# TNS3 (tensin 3) in Equus caballus [ENSECAP00000017779]

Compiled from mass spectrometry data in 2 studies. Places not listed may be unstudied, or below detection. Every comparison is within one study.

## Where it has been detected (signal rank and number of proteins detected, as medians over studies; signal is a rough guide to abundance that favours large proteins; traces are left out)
articular cartilage	#1400 of 3000 (1 study)
right atrium	#2700 of 4800 (1 study)
right ventricle	#2800 of 4600 (1 study)
left atrium	#2800 of 4500 (1 study)
left ventricle	#2800 of 4500 (1 study)